== Saccharomyces cerevisiae TPS3, Trehalose synthase complex regulatory subunit TPS3 [P38426] ==

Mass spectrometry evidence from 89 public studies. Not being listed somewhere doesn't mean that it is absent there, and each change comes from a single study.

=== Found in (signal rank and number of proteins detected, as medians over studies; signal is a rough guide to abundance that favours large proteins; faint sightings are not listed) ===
* colonies — rank 490 of 2500 (1 study)
* cultured cells — rank 830 of 3000 (82 studies, middle half 600 to 1100)
* meiotic cells — rank 1600 of 2600 (1 study)

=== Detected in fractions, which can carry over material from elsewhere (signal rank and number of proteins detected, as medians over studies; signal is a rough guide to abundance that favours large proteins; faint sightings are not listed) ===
* cultured cells, insoluble fraction — rank 470 of 3300 (1 study)
* cultured cells, crude membranes — rank 510 of 3500 (1 study)
* cultured cells, carbonate-washed membranes — rank 560 of 2900 (1 study)
* cultured cells, soluble fraction — rank 550 of 2700 (1 study)
* cultured cells, 78,000 g pellet — rank 760 of 2800 (1 study)
* cultured cells, chromatin — rank 990 of 4000 (1 study)

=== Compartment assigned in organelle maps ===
* cytosol — yeast cells

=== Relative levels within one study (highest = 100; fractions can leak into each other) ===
* fractions of cultured cells: whole 100, crude membranes 72, carbonate-washed membranes 70, ER membranes, Rtn1 immunoisolation 54
* fractions of cultured cells: cytosol 100, 78,000 g pellet 89, 24,000 g pellet 50, 1,000 g pellet 40, down to 6,000 g pellet 28

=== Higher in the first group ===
* tunicamycin (4 h) vs untreated — wild-type Saccharomyces cerevisiae cells grown in SCD medium — 2x (n=4)
* tunicamycin (4 h) vs untreated, in rpn4 deletion cells — wild-type Saccharomyces cerevisiae cells grown in SCD medium — 1.6x (n=4)
* 37 °C for 30 min then recovery at 25 °C vs 25 °C — soluble fraction of Saccharomyces cerevisiae cultures — 1.7x (n=3)
* 37 °C for 60 min vs 25 °C, Hsf1-depleted Msn2/4-deleted cells — Saccharomyces cerevisiae cells — 2.7x (n=3)
* ubc4 deletion vs wild type — exponentially growing Saccharomyces cerevisiae W303 cells in YEPD medium at 25 °C — 1.3x (n=3)
* 37 °C vs 23 °C in wild type — mitochondria isolated from Saccharomyces cerevisiae YPH499 cells — 1.5x (n=4)

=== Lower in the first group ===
* tryptophan-lacking vs tryptophan-containing medium, both in hydroxyurea — ymr1∆ inp53∆ mutant Saccharomyces cerevisiae cells — 1.9x (n=3)
* Hsf1 depletion with Msn2/Msn4 deletion vs wild type, at 42 °C for 60 min — Saccharomyces cerevisiae cells — 2.1x (n=3)
* Hsf1 depletion with Msn2/Msn4 deletion vs wild type, at 37 °C for 60 min — Saccharomyces cerevisiae cells — 2.8x (n=2)
* Hsf1 depletion with Msn2/Msn4 deletion vs control strain, at 37 °C for 30 min — Saccharomyces cerevisiae anchor-away strain cells — 2.2x (n=3)
* Hsf1 depletion with Msn2/Msn4 deletion vs control strain, at 42 °C for 30 min — Saccharomyces cerevisiae anchor-away strain cells — 1.7x (n=3)
* oleate vs glucose as carbon source — whole cells of Saccharomyces cerevisiae strain BY4741 — 1.7x (n=4)

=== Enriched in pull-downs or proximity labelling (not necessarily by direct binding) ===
* YFP-1POK wild-type pull-down vs YFP alone — anti-YFP pull-downs from yeast cells expressing YFP-tagged 1POK vs anti-YFP pull-downs from yeast cells expressing YFP alone — quantified only in 1POK wild-type (n=2)

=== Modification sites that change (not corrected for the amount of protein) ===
* S148 phosphorylation (P38426): rapamycin for 1 h vs untreated, in npr1 deletion cells — Saccharomyces cerevisiae cells grown in synthetic dextrose complete medium — 1.9x higher (n=3)
* S148 phosphorylation (P38426): PKA inhibitor vs untreated, in exponential growth — Saccharomyces cerevisiae cells grown in SD medium — 3x higher (n=3)
* S148 phosphorylation (P38426): nitrogen starvation vs exponential growth, wild type — Saccharomyces cerevisiae wild-type cells grown in synthetic dextrose complete medium — 2.3x higher (n=6)
* S157 phosphorylation (P38426): nitrogen starvation vs exponential growth, wild type — Saccharomyces cerevisiae wild-type cells grown in synthetic dextrose complete medium — 1.8x lower (n=6)
* S159 phosphorylation (P38426): nitrogen starvation vs exponential growth, wild type — Saccharomyces cerevisiae wild-type cells grown in synthetic dextrose complete medium — 2.1x lower (n=6)
* S161 phosphorylation (P38426): nitrogen starvation vs exponential growth, wild type — Saccharomyces cerevisiae wild-type cells grown in synthetic dextrose complete medium — 2.1x lower (n=6)
* S181 phosphorylation (P38426): nitrogen starvation vs exponential growth, wild type — Saccharomyces cerevisiae wild-type cells grown in synthetic dextrose complete medium — 1.5x higher (n=6)
* S181 phosphorylation (P38426): starvation vs exponential growth — Saccharomyces cerevisiae BY4741 cells — 4.4x higher (n=2)
* S193 phosphorylation (P38426): 8 days of starvation vs exponential growth, both untreated — Saccharomyces cerevisiae cells grown in SD medium — 5.2x lower (n=3)
* S195 phosphorylation (P38426): rapamycin for 1 h vs untreated, in npr1 deletion cells — Saccharomyces cerevisiae cells grown in synthetic dextrose complete medium — 3.6x lower (n=3)
* S195 phosphorylation (P38426): nitrogen starvation vs exponential growth, wild type — Saccharomyces cerevisiae wild-type cells grown in synthetic dextrose complete medium — 2x lower (n=6)
* S204 phosphorylation (P38426): rapamycin for 1 h vs untreated, in npr1 deletion cells — Saccharomyces cerevisiae cells grown in synthetic dextrose complete medium — 3.5x lower (n=3)
* S204 phosphorylation (P38426): PKA inhibitor vs untreated, in exponential growth — Saccharomyces cerevisiae cells grown in SD medium — 2.6x higher (n=3)
* S204 phosphorylation (P38426): nitrogen starvation vs exponential growth, wild type — Saccharomyces cerevisiae wild-type cells grown in synthetic dextrose complete medium — 3.5x lower (n=6)
* S235 phosphorylation (P38426): rapamycin for 1 h vs untreated, in npr1 deletion cells — Saccharomyces cerevisiae cells grown in synthetic dextrose complete medium — 3x lower (n=3)
* S235 phosphorylation (P38426): nitrogen starvation vs exponential growth, wild type — Saccharomyces cerevisiae wild-type cells grown in synthetic dextrose complete medium — 2.6x lower (n=6)
* S235 phosphorylation (P38426): starvation vs exponential growth — Saccharomyces cerevisiae BY4741 cells — 4.1x lower (n=2)
* S237 phosphorylation (P38426): rapamycin for 1 h vs untreated, in npr1 deletion cells — Saccharomyces cerevisiae cells grown in synthetic dextrose complete medium — 2x lower (n=3)
* S237 phosphorylation (P38426): nitrogen starvation vs exponential growth, wild type — Saccharomyces cerevisiae wild-type cells grown in synthetic dextrose complete medium — 3.6x lower (n=6)
* S243 and/or S247 phosphorylation (P38426): 8 days of starvation vs exponential growth, both untreated — Saccharomyces cerevisiae cells grown in SD medium — quantified only in day 8 untreated (n=3)
* S247 phosphorylation (P38426): starvation vs exponential growth — Saccharomyces cerevisiae BY4741 cells — 11x higher (n=2)
* S267 phosphorylation (P38426): starvation vs exponential growth — Saccharomyces cerevisiae BY4741 cells — 14x higher (n=2)
* S53 phosphorylation (P38426): starvation vs exponential growth — Saccharomyces cerevisiae BY4741 cells — 2.8x lower (n=2)
* S56 phosphorylation (P38426): rapamycin for 1 h vs untreated, in npr1 deletion cells — Saccharomyces cerevisiae cells grown in synthetic dextrose complete medium — 1.6x lower (n=3)
* S965 phosphorylation (P38426): nitrogen starvation vs exponential growth, wild type — Saccharomyces cerevisiae wild-type cells grown in synthetic dextrose complete medium — 2.7x lower (n=6)
* S974 phosphorylation (P38426): nitrogen starvation vs exponential growth, wild type — Saccharomyces cerevisiae wild-type cells grown in synthetic dextrose complete medium — 3.6x lower (n=6)
* S977 phosphorylation (P38426): nitrogen starvation vs exponential growth, wild type — Saccharomyces cerevisiae wild-type cells grown in synthetic dextrose complete medium — 2.8x lower (n=6)
* T199 phosphorylation (P38426): nitrogen starvation vs exponential growth, wild type — Saccharomyces cerevisiae wild-type cells grown in synthetic dextrose complete medium — 1.5x higher (n=6)
* T265 phosphorylation (P38426): starvation vs exponential growth — Saccharomyces cerevisiae BY4741 cells — 15x higher (n=2)